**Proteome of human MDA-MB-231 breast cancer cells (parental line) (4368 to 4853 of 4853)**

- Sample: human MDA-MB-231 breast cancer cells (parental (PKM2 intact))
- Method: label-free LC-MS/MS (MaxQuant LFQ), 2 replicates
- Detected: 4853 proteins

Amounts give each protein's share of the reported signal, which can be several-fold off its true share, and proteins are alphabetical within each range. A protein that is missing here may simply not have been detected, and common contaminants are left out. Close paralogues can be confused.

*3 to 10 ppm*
symbol	protein_id	protein
AARSD1	Q9BTE6	Alanyl-tRNA editing protein Aarsd1
ANKHD1	Q8IWZ3	Ankyrin repeat and KH domain-containing protein 1
ATP11C	Q8NB49	Phospholipid-transporting ATPase IG
BLTP3B	A0JNW5	Bridge-like lipid transfer protein family member 3B
CASP6	P55212	Caspase-6
CCDC134	Q9H6E4	Coiled-coil domain-containing protein 134
CCDC88B	A6NC98	Coiled-coil domain-containing protein 88B
CDCA5	Q96FF9	Sororin
CHD2	O14647	Chromodomain-helicase-DNA-binding protein 2
CMIP	Q8IY22	C-Maf-inducing protein
CTDSPL2	Q05D32	CTD small phosphatase-like protein 2
CTU2	Q2VPK5	Cytoplasmic tRNA 2-thiolation protein 2
DHRS4	Q9BTZ2	Dehydrogenase/reductase SDR family member 4
DNAJC2	Q99543	DnaJ homolog subfamily C member 2
DUSP4	Q13115	Dual specificity protein phosphatase 4
FECH	P22830	Ferrochelatase, mitochondrial
FRMD4A	Q9P2Q2	FERM domain-containing protein 4A
GDAP1	Q8TB36	Ganglioside-induced differentiation-associated protein 1
GFER	P55789	FAD-linked sulfhydryl oxidase ALR
GPR107	Q5VW38	Protein GPR107
GPR89A/GPR89B	B7ZAQ6	Golgi pH regulator A
GTF2H3	Q13889	General transcription factor IIH subunit 3
HELZ	P42694	Probable helicase with zinc finger domain
HMG20A	Q9NP66	High mobility group protein 20A
HPS6	Q86YV9	BLOC-2 complex member HPS6
HSPA12A	O43301	Heat shock 70 kDa protein 12A
INTS9	Q9NV88	Integrator complex subunit 9
KHDC4	Q7Z7F0	KH homology domain-containing protein 4
KIFC3	Q9BVG8	Kinesin-like protein KIFC3
LTBR	P36941	Tumor necrosis factor receptor superfamily member 3
LTN1	O94822	E3 ubiquitin-protein ligase listerin
LTV1	Q96GA3	Protein LTV1 homolog
MAP4K3	Q8IVH8	Mitogen-activated protein kinase kinase kinase kinase 3
MAPRE3	Q9UPY8	Microtubule-associated protein RP/EB family member 3
MB21D2	Q8IYB1	Nucleotidyltransferase MB21D2
MED24	O75448	Mediator of RNA polymerase II transcription subunit 24
MICALL1	Q8N3F8	MICAL-like protein 1
MIOS	Q9NXC5	GATOR2 complex protein MIOS
NABP2	Q9BQ15	SOSS complex subunit B1
NFAT5	O94916	Nuclear factor of activated T-cells 5
NKTR	P30414	NK-tumor recognition protein
NMI	Q13287	N-myc-interactor
NOB1	Q9ULX3	RNA-binding protein NOB1
NQO2	P16083	Ribosyldihydronicotinamide dehydrogenase [quinone]
NVL	O15381	Nuclear valosin-containing protein-like
PDCD2L	Q9BRP1	Programmed cell death protein 2-like
POLA1	P09884	DNA polymerase alpha catalytic subunit
POLR3D	P05423	DNA-directed RNA polymerase III subunit RPC4
POMP	Q9Y244	Proteasome maturation protein
PSMG4	Q5JS54	Proteasome assembly chaperone 4
RNF25	Q96BH1	E3 ubiquitin-protein ligase RNF25
SELENOS	Q9BQE4	Selenoprotein S
SEMA3C	Q99985	Semaphorin-3C
SIRT1	Q96EB6	NAD-dependent protein deacetylase sirtuin-1
SMAD5	Q99717	Mothers against decapentaplegic homolog 5
SPC24	Q8NBT2	Kinetochore protein Spc24
TAB2	Q9NYJ8	TGF-beta-activated kinase 1 and MAP3K7-binding protein 2
TCEAL4	Q96EI5	Transcription elongation factor A protein-like 4
TMEM131	Q92545	Transmembrane protein 131
TRAPPC5	Q8IUR0	Trafficking protein particle complex subunit 5
TRIM56	Q9BRZ2	E3 ubiquitin-protein ligase TRIM56
UBE2H	P62256	Ubiquitin-conjugating enzyme E2 H
UBTD1	Q9HAC8	Ubiquitin domain-containing protein 1
VPS50	Q96JG6	Syndetin
WARS2	Q9UGM6	Tryptophan--tRNA ligase, mitochondrial
WDR47	O94967	WD repeat-containing protein 47
ZNF76	P36508	Zinc finger protein 76
ZNFX1	Q9P2E3	NFX1-type zinc finger-containing protein 1
ZWINT	O95229	Outer kinetochore KNL1 complex subunit ZWINT

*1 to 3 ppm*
gene_name	accession	protein_name
ABCC1	P33527	Multidrug resistance-associated protein 1
ABL2/ABL1	P42684	Tyrosine-protein kinase ABL2
ABLIM1	O14639	Actin-binding LIM protein 1
ACAD8	Q9UKU7	Isobutyryl-CoA dehydrogenase, mitochondrial
ACADS	P16219	Short-chain specific acyl-CoA dehydrogenase, mitochondrial
ACBD6	Q9BR61	Acyl-CoA-binding domain-containing protein 6
ACTR6	Q9GZN1	Actin-related protein 6
ADA	P00813	Adenosine deaminase
ADAM15	Q13444	Disintegrin and metalloproteinase domain-containing protein 15
AFG2B	Q9BVQ7	ATPase family gene 2 protein homolog B
AGA	P20933	N(4)-(beta-N-acetylglucosaminyl)-L-asparaginase
AGAP1	Q9UPQ3	Arf-GAP with GTPase, ANK repeat and PH domain-containing protein 1
AGTPBP1	Q9UPW5	Cytosolic carboxypeptidase 1
AJUBA	Q96IF1	LIM domain-containing protein ajuba
AKAP13	Q12802	A-kinase anchor protein 13
AKR1C3/AKR1C1	P42330	Aldo-keto reductase family 1 member C3
AKT2	P31751	RAC-beta serine/threonine-protein kinase
ANAPC4	Q9UJX5	Anaphase-promoting complex subunit 4
ANKRD50	Q9ULJ7	Ankyrin repeat domain-containing protein 50
ARAF	P10398	Serine/threonine-protein kinase A-Raf
ARAP3	Q8WWN8	Arf-GAP with Rho-GAP domain, ANK repeat and PH domain-containing protein 3
ARHGAP21	Q5T5U3	Rho GTPase-activating protein 21
ARHGAP5	Q13017	Rho GTPase-activating protein 5
ARHGEF12	Q9NZN5	Rho guanine nucleotide exchange factor 12
ARHGEF17	Q96PE2	Rho guanine nucleotide exchange factor 17
ARHGEF7	Q14155	Rho guanine nucleotide exchange factor 7
ARK2N	Q96B23	Protein ARK2N
ASPSCR1	Q9BZE9	Tether containing UBX domain for GLUT4
ATG13	O75143	Autophagy-related protein 13
ATG9A	Q7Z3C6	Autophagy-related protein 9A
ATM	Q13315	Serine-protein kinase ATM
ATP6AP2	O75787	Renin receptor
ATXN3	P54252	Ataxin-3
B4GALT7	Q9UBV7	Beta-1,4-galactosyltransferase 7
BBX	Q8WY36	HMG box transcription factor BBX
BCKDHA	P12694	2-oxoisovalerate dehydrogenase subunit alpha, mitochondrial
BLOC1S2	Q6QNY1	Biogenesis of lysosome-related organelles complex 1 subunit 2
BNIP2/ATCAY	Q12982	BCL2/adenovirus E1B 19 kDa protein-interacting protein 2
BORCS6	Q96GS4	BLOC-1-related complex subunit 6
BORCS7	Q96B45	BLOC-1-related complex subunit 7
BRD8	Q9H0E9	Bromodomain-containing protein 8
C12orf57	Q99622	Protein C10
C16orf87	Q6PH81	UPF0547 protein C16orf87
C1orf122	Q6ZSJ8	Uncharacterized protein C1orf122
C1orf174	Q8IYL3	UPF0688 protein C1orf174
C1orf52	Q8N6N3	UPF0690 protein C1orf52
C2orf49	Q9BVC5	Ashwin
CACUL1	Q86Y37	CDK2-associated and cullin domain-containing protein 1
CAPN5	O15484	Calpain-5
CASP1	P29466	Caspase-1
CASP7	P55210	Caspase-7
CBR4	Q8N4T8	3-oxoacyl-[acyl-carrier-protein] reductase
CCDC22	O60826	Coiled-coil domain-containing protein 22
CCDC82	Q8N4S0	Coiled-coil domain-containing protein 82
CCDC93	Q567U6	Coiled-coil domain-containing protein 93
CCDC9B	Q6ZUT6	Coiled-coil domain-containing protein 9B
CCNL1	Q9UK58	Cyclin-L1
CDC123	O75794	Translation initiation factor eIF2 assembly protein
CDC26	Q8NHZ8	Anaphase-promoting complex subunit CDC26
CELF2	O95319	CUGBP Elav-like family member 2
CEMIP2	Q9UHN6	Cell surface hyaluronidase CEMIP2
CENPC	Q03188	Centromere protein C
CEP41	Q9BYV8	Centrosomal protein of 41 kDa
CEP44	Q9C0F1	Centrosomal protein of 44 kDa
CFAP36	Q96G28	Cilia- and flagella-associated protein 36
CHAF1A	Q13111	Chromatin assembly factor 1 subunit A
CIAO3	Q9H6Q4	Cytosolic iron-sulfur assembly component 3
CLCN7	P51798	H(+)/Cl(-) exchange transporter 7
CLIP4	Q8N3C7	CAP-Gly domain-containing linker protein 4
CMC4	P56277	Cx9C motif-containing protein 4
CNNM4	Q6P4Q7	Metal transporter CNNM4
CNOT7	Q9UIV1	CCR4-NOT transcription complex subunit 7
COG3	Q96JB2	Conserved oligomeric Golgi complex subunit 3
COMMD2	Q86X83	COMM domain-containing protein 2
COMMD7	Q86VX2	COMM domain-containing protein 7
COPRS	Q9NQ92	Coordinator of PRMT5 and differentiation stimulator
CPNE2	Q96FN4	Copine-2
CPNE8	Q86YQ8	Copine-8
CPTP	Q5TA50	Ceramide-1-phosphate transfer protein
CRYBG3	Q68DQ2	Very large A-kinase anchor protein
CTDP1	Q9Y5B0	RNA polymerase II subunit A C-terminal domain phosphatase
CUTC	Q9NTM9	Copper homeostasis protein cutC homolog
CYP20A1	Q6UW02	Cytochrome P450 20A1
DAB2	P98082	Disabled homolog 2
DCAF16	Q9NXF7	DDB1- and CUL4-associated factor 16
DCUN1D3	Q8IWE4	DCN1-like protein 3
DCUN1D4	Q92564	DCN1-like protein 4
DDB2	Q92466	DNA damage-binding protein 2
DDX60	Q8IY21	Probable ATP-dependent RNA helicase DDX60
DENND2A	Q9ULE3	DENN domain-containing protein 2A
DGAT1	O75907	Diacylglycerol O-acyltransferase 1
DHRSX	Q8N5I4	Polyprenol dehydrogenase
DHTKD1	Q96HY7	2-oxoadipate dehydrogenase complex component E1
DHX35	Q9H5Z1	Probable ATP-dependent RNA helicase DHX35
DHX40	Q8IX18	Probable ATP-dependent RNA helicase DHX40
DICER1	Q9UPY3	Endoribonuclease Dicer
DIS3L2	Q8IYB7	DIS3-like exonuclease 2
DMAC2	Q9NW81	Distal membrane-arm assembly complex protein 2
DNAAF2	Q9NVR5	Protein kintoun
DNAJB14	Q8TBM8	DnaJ homolog subfamily B member 14
DNAJB4	Q9UDY4	DnaJ homolog subfamily B member 4
DNAJC16	Q9Y2G8	DnaJ homolog subfamily C member 16
DOCK6	Q96HP0	Dedicator of cytokinesis protein 6
DPH1	Q9BZG8	2-(3-amino-3-carboxypropyl)histidine synthase subunit 1
DTNA	Q9Y4J8	Dystrobrevin alpha
DTWD1	Q8N5C7	tRNA-uridine aminocarboxypropyltransferase 1
DVL2/DVL3	O14641	Segment polarity protein dishevelled homolog DVL-2
EAF1	Q96JC9	ELL-associated factor 1
EARS2	Q5JPH6	Nondiscriminating glutamyl-tRNA synthetase EARS2, mitochondrial
EFCAB14	O75071	EF-hand calcium-binding domain-containing protein 14
EFR3A	Q14156	Protein EFR3 homolog A
EHMT2	Q96KQ7	Histone-lysine N-methyltransferase EHMT2
EIF2AK4	Q9P2K8	eIF-2-alpha kinase GCN2
EIF4EBP2	Q13542	Eukaryotic translation initiation factor 4E-binding protein 2
ELL	P55199	RNA polymerase II elongation factor ELL
EMP3	P54852	Epithelial membrane protein 3
ENDOG	Q14249	Endonuclease G, mitochondrial
EP400	Q96L91	E1A-binding protein p400
EPHX1	P07099	Epoxide hydrolase 1
EVI5	O60447	Ecotropic viral integration site 5 protein homolog
EXT1	Q16394	Exostosin-1
F8A1	P23610	40-kDa huntingtin-associated protein
FAM234B	A2RU67	Protein FAM234B
FAM241A	Q8N8J7	Uncharacterized protein FAM241A
FAM76B	Q5HYJ3	Protein FAM76B
FAT1	Q14517	Protocadherin Fat 1
FBXO28	Q9NVF7	F-box only protein 28
FBXO3	Q9UK99	F-box only protein 3
FBXO30	Q8TB52	F-box only protein 30
FBXO38	Q6PIJ6	F-box only protein 38
FBXW11	Q9UKB1	F-box/WD repeat-containing protein 11
FBXW8	Q8N3Y1	F-box/WD repeat-containing protein 8
FDX2	Q6P4F2	Ferredoxin-2, mitochondrial
FILIP1L	Q4L180	Filamin A-interacting protein 1-like
FLCN	Q8NFG4	Folliculin
FLYWCH2	Q96CP2	FLYWCH family member 2
FOXJ3	Q9UPW0	Forkhead box protein J3
FRYL	O94915	Protein furry homolog-like
GALC	P54803	Galactocerebrosidase
GAN	Q9H2C0	Gigaxonin
GAS6	Q14393	Growth arrest-specific protein 6
GATB	O75879	Glutamyl-tRNA(Gln) amidotransferase subunit B, mitochondrial
GATC	O43716	Glutamyl-tRNA(Gln) amidotransferase subunit C, mitochondrial
GATD1	Q8NB37	Glutamine amidotransferase-like class 1 domain-containing protein 1
GDPD1	Q8N9F7	Lysophospholipase D GDPD1
GEMIN7	Q9H840	Gem-associated protein 7
GGCX	P38435	Vitamin K-dependent gamma-carboxylase
GHDC	Q8N2G8	GH3 domain-containing protein
GLCE	O94923	D-glucuronyl C5-epimerase
GNPDA2	Q8TDQ7	Glucosamine-6-phosphate deaminase 2
GSTM2	P28161	Glutathione S-transferase Mu 2
GTF3C1	Q12789	General transcription factor 3C polypeptide 1
GTPBP6	O43824	Putative GTP-binding protein 6
GUF1	Q8N442	Translation factor GUF1, mitochondrial
HAX1	O00165	HCLS1-associated protein X-1
HEATR5B	Q9P2D3	HEAT repeat-containing protein 5B
HEXIM2	Q96MH2	Protein HEXIM2
HMCES	Q96FZ2	Abasic site processing protein HMCES
HMGXB4	Q9UGU5	HMG domain-containing protein 4
HPS5	Q9UPZ3	BLOC-2 complex member HPS5
HTATIP2	Q9BUP3	Protein HTATIP2
IBA57	Q5T440	Iron-sulfur cluster assembly factor IBA57, mitochondrial
IFNGR1	P15260	Interferon gamma receptor 1
IGFBP3	P17936	Insulin-like growth factor-binding protein 3
IL7R	P16871	Interleukin-7 receptor subunit alpha
INSR	P06213	Insulin receptor
INTS10	Q9NVR2	Integrator complex subunit 10
INTS8	Q75QN2	Integrator complex subunit 8
IRF2BP1	Q8IU81	Interferon regulatory factor 2-binding protein 1
ISG20	Q96AZ6	Interferon-stimulated gene 20 kDa protein
ITGB4	P16144	Integrin beta-4
ITPR2	Q14571	Inositol 1,4,5-trisphosphate-gated calcium channel ITPR2
ITPRIP	Q8IWB1	Inositol 1,4,5-trisphosphate receptor-interacting protein
KCTD9	Q7L273	BTB/POZ domain-containing protein KCTD9
KDM4B	O94953	Lysine-specific demethylase 4B
KDM5C	P41229	Lysine-specific demethylase 5C
KIAA1191	Q96A73	Putative monooxygenase p33MONOX
KIAA1671	Q9BY89	Uncharacterized protein KIAA1671
KIF1B	O60333	Kinesin-like protein KIF1B
KIF20A	O95235	Kinesin-like protein KIF20A
KIF3B	O15066	Kinesin-like protein KIF3B
KMT2D	O14686	Histone-lysine N-methyltransferase 2D
KNSTRN	Q9Y448	Small kinetochore-associated protein
LAMA5	O15230	Laminin subunit alpha-5
LARP6	Q9BRS8	La-related protein 6
LPAR1	Q92633	Lysophosphatidic acid receptor 1
LPCAT4	Q643R3	Lysophospholipid acyltransferase LPCAT4
LRRC1	Q9BTT6	Leucine-rich repeat-containing protein 1
LTBP1	Q14766	Latent-transforming growth factor beta-binding protein 1
MAD2L1BP	Q15013	MAD2L1-binding protein
MAGEA6/MAGEA2/MAGEA3	P43360	Melanoma-associated antigen 6
MAGED1	Q9Y5V3	Melanoma-associated antigen D1
MALSU1	Q96EH3	Mitochondrial assembly of ribosomal large subunit protein 1
MAP3K2/MAP3K3	Q9Y2U5	Mitogen-activated protein kinase kinase kinase 2
MAP3K7	O43318	Mitogen-activated protein kinase kinase kinase 7
MAPK8IP3	Q9UPT6	C-Jun-amino-terminal kinase-interacting protein 3
MAPKAP1	Q9BPZ7	Target of rapamycin complex 2 subunit MAPKAP1
MARK3	P27448	MAP/microtubule affinity-regulating kinase 3
MARS2	Q96GW9	Methionine--tRNA ligase, mitochondrial
MBP	P02686	Myelin basic protein
MCUB	Q9NWR8	Calcium uniporter regulatory subunit MCUb, mitochondrial
MCUR1	Q96AQ8	Mitochondrial calcium uniporter regulator 1
MDK	P21741	Midkine
MED25	Q71SY5	Mediator of RNA polymerase II transcription subunit 25
MED30	Q96HR3	Mediator of RNA polymerase II transcription subunit 30
MED6	O75586	Mediator of RNA polymerase II transcription subunit 6
MGA	Q8IWI9	MAX gene-associated protein
MGRN1	O60291	E3 ubiquitin-protein ligase MGRN1
MICA	Q29983	MHC class I polypeptide-related sequence A
MLF2	Q15773	Myeloid leukemia factor 2
MLLT11	Q13015	Protein AF1q
MMTAG2	Q9BU76	Multiple myeloma tumor-associated protein 2
MOB3A	Q96BX8	MOB kinase activator 3A
MPHOSPH8	Q99549	M-phase phosphoprotein 8
MSI2	Q96DH6	RNA-binding protein Musashi homolog 2
MTFP1	Q9UDX5	Mitochondrial fission process protein 1
MTIF3	Q9H2K0	Translation initiation factor IF-3, mitochondrial
MTM1	Q13496	Myotubularin
MTMR12	Q9C0I1	Myotubularin-related protein 12
MTMR6	Q9Y217	Phosphatidylinositol-3,5-bisphosphate 3-phosphatase MTMR6
MTR	Q99707	Methionine synthase
MTX3	Q5HYI7	Metaxin-3
MZT2A/MZT2B	Q6P582	Mitotic-spindle organizing protein 2A
NAA16	Q6N069	N-alpha-acetyltransferase 16, NatA auxiliary subunit
NAA30	Q147X3	N-alpha-acetyltransferase 30
NAF1	Q96HR8	H/ACA ribonucleoprotein complex non-core subunit NAF1
NAV3	Q8IVL0	Neuron navigator 3
NCOA7	Q8NI08	Nuclear receptor coactivator 7
NCOR1	O75376	Nuclear receptor corepressor 1
NEMP1	O14524	Nuclear envelope integral membrane protein 1
NFATC2IP	Q8NCF5	NFATC2-interacting protein
NFKBIE	O00221	NF-kappa-B inhibitor epsilon
NFX1	Q12986	Transcriptional repressor NF-X1
NSD3	Q9BZ95	Histone-lysine N-methyltransferase NSD3
NSMCE3	Q96MG7	Non-structural maintenance of chromosomes element 3 homolog
NUDT16L1/NUDT16	Q9BRJ7	Tudor-interacting repair regulator protein
OBSL1	O75147	Obscurin-like protein 1
OXR1	Q8N573	Oxidation resistance protein 1
PACS2	Q86VP3	Phosphofurin acidic cluster sorting protein 2
PARG	Q86W56	Poly(ADP-ribose) glycohydrolase
PARP2	Q9UGN5	Poly [ADP-ribose] polymerase 2
PCLAF	Q15004	PCNA-associated factor
PDF	Q9HBH1	Peptide deformylase, mitochondrial
PDK1	Q15118	[Pyruvate dehydrogenase (acetyl-transferring)] kinase isozyme 1, mitochondrial
PGGT1B	P53609	Geranylgeranyl transferase type-1 subunit beta
PHF1	O43189	PHD finger protein 1
PHF10	Q8WUB8	PHD finger protein 10
PHF8	Q9UPP1	Histone lysine demethylase PHF8
PHLDA2	Q53GA4	Pleckstrin homology-like domain family A member 2
PIK3R2	O00459	Phosphatidylinositol 3-kinase regulatory subunit beta
PKIG	Q9Y2B9	cAMP-dependent protein kinase inhibitor gamma
PLEKHA5	Q9HAU0	Pleckstrin homology domain-containing family A member 5
PMS2	P54278	Mismatch repair endonuclease PMS2
POLB	P06746	DNA polymerase beta
POLE4	Q9NR33	DNA polymerase epsilon subunit 4
POMK	Q9H5K3	Protein O-mannose kinase
POP4	O95707	Ribonuclease P protein subunit p29
PPIP5K2	O43314	Inositol hexakisphosphate and diphosphoinositol-pentakisphosphate kinase 2
PPOX	P50336	Protoporphyrinogen oxidase
PPP1R12C	Q9BZL4	Protein phosphatase 1 regulatory subunit 12C
PPP2R5A	Q15172	Serine/threonine-protein phosphatase 2A 56 kDa regulatory subunit alpha isoform
PPT2	Q9UMR5	Lysosomal thioesterase PPT2
PREPL	Q4J6C6	Prolyl endopeptidase-like
PRKD3/PRKD2/PRKD1	O94806	Serine/threonine-protein kinase D3
PROS1	P07225	Vitamin K-dependent protein S
PRR11	Q96HE9	Proline-rich protein 11
PRRC2B	Q5JSZ5	Protein PRRC2B
PRUNE1	Q86TP1	Exopolyphosphatase PRUNE1
PSD3	Q9NYI0	PH and SEC7 domain-containing protein 3
PTBP2	Q9UKA9	Polypyrimidine tract-binding protein 2
PTPRA	P18433	Receptor-type tyrosine-protein phosphatase alpha
QSER1	Q2KHR3	Glutamine and serine-rich protein 1
RABEP2	Q9H5N1	Rab GTPase-binding effector protein 2
RABGEF1	Q9UJ41	Rab5 GDP/GTP exchange factor
RAF1	P04049	RAF proto-oncogene serine/threonine-protein kinase
RAI1	Q7Z5J4	Retinoic acid-induced protein 1
RANBP6	O60518	Ran-binding protein 6
RARS2	Q5T160	Probable arginine--tRNA ligase, mitochondrial
RASA2	Q15283	Ras GTPase-activating protein 2
RBM26	Q5T8P6	RNA-binding protein 26
RBM6	P78332	RNA-binding protein 6
RGPD3/RGPD4	A6NKT7	RanBP2-like and GRIP domain-containing protein 3
RIOK2	Q9BVS4	Serine/threonine-protein kinase RIO2
RIPOR1	Q6ZS17	Rho family-interacting cell polarization regulator 1
RIT1	Q92963	GTP-binding protein Rit1
RNASET2	O00584	Ribonuclease T2
RNF11	Q9Y3C5	RING finger protein 11
RNF138	Q8WVD3	E3 ubiquitin-protein ligase RNF138
RNF181	Q9P0P0	E3 ubiquitin-protein ligase RNF181
RNF31	Q96EP0	E3 ubiquitin-protein ligase RNF31
RP9	Q8TA86	Retinitis pigmentosa 9 protein
RPP25	Q9BUL9	Ribonuclease P protein subunit p25
RPTOR	Q8N122	Regulatory-associated protein of mTOR
RREB1	Q92766	Ras-responsive element-binding protein 1
RRM2B	Q7LG56	Ribonucleoside-diphosphate reductase subunit M2 B
RTN4IP1	Q8WWV3	NAD(P)H oxidoreductase RTN4IP1, mitochondrial
RUSF1	Q96GQ5	RUS family member 1
SACS	Q9NZJ4	Sacsin
SAMD4B	Q5PRF9	Protein Smaug homolog 2
SASH1	O94885	SAM and SH3 domain-containing protein 1
SEC11C	Q9BY50	Signal peptidase complex catalytic subunit SEC11C
SELENOT	P62341	Thioredoxin reductase-like selenoprotein T
SHB	Q15464	SH2 domain-containing adapter protein B
SHTN1	A0MZ66	Shootin-1
SIX4	Q9UIU6	Homeobox protein SIX4
SLAIN2	Q9P270	SLAIN motif-containing protein 2
SLC12A2	P55011	Solute carrier family 12 member 2
SLC12A4	Q9UP95	Solute carrier family 12 member 4
SLC7A6	Q92536	Y+L amino acid transporter 2
SLC9A1	P19634	Sodium/hydrogen exchanger 1
SLFN5	Q08AF3	Schlafen family member 5
SLX9	Q9NSI2	Ribosome biogenesis protein SLX9 homolog
SMAP2	Q8WU79	Stromal membrane-associated protein 2
SMURF2	Q9HAU4	E3 ubiquitin-protein ligase SMURF2
SNIP1	Q8TAD8	Smad nuclear-interacting protein 1
SNX18	Q96RF0	Sorting nexin-18
SNX24	Q9Y343	Sorting nexin-24
SNX33	Q8WV41	Sorting nexin-33
SPAG5	Q96R06	Sperm-associated antigen 5
SPNS1	Q9H2V7	Protein spinster homolog 1
SPRY4	Q9C004	Protein sprouty homolog 4
SRSF8	Q9BRL6	Serine/arginine-rich splicing factor 8
STAG1	Q8WVM7	Cohesin subunit SA-1
STAU2	Q9NUL3	Double-stranded RNA-binding protein Staufen homolog 2
STEEP1	Q9H5V9	STING ER exit protein
STRIP2	Q9ULQ0	Striatin-interacting protein 2
SUGP2	Q8IX01	SURP and G-patch domain-containing protein 2
SUOX	P51687	Sulfite oxidase, mitochondrial
SYDE1	Q6ZW31	Rho GTPase-activating protein SYDE1
SYF2	O95926	Pre-mRNA-splicing factor SYF2
SYNE3	Q6ZMZ3	Nesprin-3
SYNJ2	O15056	Synaptojanin-2
SYNPO	Q8N3V7	Synaptopodin
TACC2	O95359	Transforming acidic coiled-coil-containing protein 2
TAOK1	Q7L7X3	Serine/threonine-protein kinase TAO1
TAPT1	Q6NXT6	Transmembrane anterior posterior transformation protein 1 homolog
TBC1D1	Q86TI0	TBC1 domain family member 1
TBC1D22A	Q8WUA7	TBC1 domain family member 22A
TBC1D22B	Q9NU19	TBC1 domain family member 22B
TBC1D24	Q9ULP9	TBC1 domain family member 24
TBL1X/TBL1Y	O60907	F-box-like/WD repeat-containing protein TBL1X
TCF20	Q9UGU0	Transcription factor 20
TENT4B	Q8NDF8	Terminal nucleotidyltransferase 4B
TEX2	Q8IWB9	Testis-expressed protein 2
TGFB1I1	O43294	Transforming growth factor beta-1-induced transcript 1 protein
TIMMDC1	Q9NPL8	Complex I assembly factor TIMMDC1, mitochondrial
TIMP2	P16035	Metalloproteinase inhibitor 2
TLK2	Q86UE8	Serine/threonine-protein kinase tousled-like 2
TLN2	Q9Y4G6	Talin-2
TMA16	Q96EY4	Translation machinery-associated protein 16
TMCC3	Q9ULS5	Transmembrane and coiled-coil domain protein 3
TMED8	Q6PL24	Protein TMED8
TMEM38B	Q9NVV0	Trimeric intracellular cation channel type B
TP53I3	Q53FA7	Quinone oxidoreductase PIG3
TPCN1	Q9ULQ1	Two pore channel protein 1
TPMT	P51580	Thiopurine S-methyltransferase
TRAF1	Q13077	TNF receptor-associated factor 1
TRIM3	O75382	Tripartite motif-containing protein 3
TRIM38	O00635	E3 ubiquitin-protein ligase TRIM38
TRMT2A	Q8IZ69	tRNA (uracil-5-)-methyltransferase homolog A
TRMT61B	Q9BVS5	tRNA (adenine(58)-N(1))-methyltransferase, mitochondrial
TRNT1	Q96Q11	CCA tRNA nucleotidyltransferase 1, mitochondrial
TSC22D2	O75157	TSC22 domain family protein 2
TSEN34	Q9BSV6	tRNA-splicing endonuclease subunit Sen34
TSPAN9	O75954	Tetraspanin-9
TTC17	Q96AE7	Tetratricopeptide repeat protein 17
TTC33	Q6PID6	Tetratricopeptide repeat protein 33
TTI1	O43156	TELO2-interacting protein 1 homolog
TUBGCP5	Q96RT8	Gamma-tubulin complex component 5
TVP23C/TVP23B	Q96ET8	Golgi apparatus membrane protein TVP23 homolog C
TXNDC15	Q96J42	Thioredoxin domain-containing protein 15
TYK2	P29597	Non-receptor tyrosine-protein kinase TYK2
UBE2E2	Q96LR5	Ubiquitin-conjugating enzyme E2 E2
UBFD1	O14562	Ubiquitin domain-containing protein UBFD1
UBL7	Q96S82	Ubiquitin-like protein 7
UHRF2	Q96PU4	E3 ubiquitin-protein ligase UHRF2
UNC119	Q13432	Protein unc-119 homolog A
UPF3B	Q9BZI7	Regulator of nonsense transcripts 3B
UQCC6	Q69YU5	Ubiquinol-cytochrome c reductase complex assembly factor 6
URI1	O94763	Unconventional prefoldin RPB5 interactor 1
USF1	P22415	Upstream stimulatory factor 1
USP1	O94782	Ubiquitin carboxyl-terminal hydrolase 1
USP22	Q9UPT9	Ubiquitin carboxyl-terminal hydrolase 22
USP28	Q96RU2	Ubiquitin carboxyl-terminal hydrolase 28
USP33	Q8TEY7	Ubiquitin carboxyl-terminal hydrolase 33
USP8	P40818	Ubiquitin carboxyl-terminal hydrolase 8
VPS26B	Q4G0F5	Vacuolar protein sorting-associated protein 26B
VPS52	Q8N1B4	Vacuolar protein sorting-associated protein 52 homolog
WASF3	Q9UPY6	Actin-binding protein WASF3
WDR37	Q9Y2I8	WD repeat-containing protein 37
WDR45	Q9Y484	WD repeat domain phosphoinositide-interacting protein 4
WDR76	Q9H967	WD repeat-containing protein 76
WDTC1	Q8N5D0	WD and tetratricopeptide repeats protein 1
XIAP	P98170	E3 ubiquitin-protein ligase XIAP
ZBTB11	O95625	Zinc finger and BTB domain-containing protein 11
ZBTB33	Q86T24	Transcriptional regulator Kaiso
ZBTB7A	O95365	Zinc finger and BTB domain-containing protein 7A
ZC3H7A	Q8IWR0	Zinc finger CCCH domain-containing protein 7A
ZCCHC3	Q9NUD5	Zinc finger CCHC domain-containing protein 3
ZCCHC9	Q8N567	Zinc finger CCHC domain-containing protein 9
ZCRB1	Q8TBF4	Zinc finger CCHC-type and RNA-binding motif-containing protein 1
ZDHHC20	Q5W0Z9	Palmitoyltransferase ZDHHC20
ZDHHC6	Q9H6R6	Palmitoyltransferase ZDHHC6
ZFYVE19	Q96K21	Abscission/NoCut checkpoint regulator
ZFYVE21	Q9BQ24	Zinc finger FYVE domain-containing protein 21
ZMIZ2/ZMIZ1	Q8NF64	Zinc finger MIZ domain-containing protein 2
ZMYM2	Q9UBW7	Zinc finger MYM-type protein 2
ZMYM3	Q14202	Zinc finger MYM-type protein 3
ZMYM4	Q5VZL5	Zinc finger MYM-type protein 4
ZNF148	Q9UQR1	Zinc finger protein 148
ZNF281	Q9Y2X9	Zinc finger protein 281
ZNF428	Q96B54	Zinc finger protein 428
ZNF451	Q9Y4E5	E3 SUMO-protein ligase ZNF451
ZNHIT2	Q9UHR6	Zinc finger HIT domain-containing protein 2
ZYG11B	Q9C0D3	Protein zyg-11 homolog B

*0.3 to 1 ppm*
gene	protein_id	description
COMMD4	Q9H0A8	COMM domain-containing protein 4
HIRIP3	Q9BW71	HIRA-interacting protein 3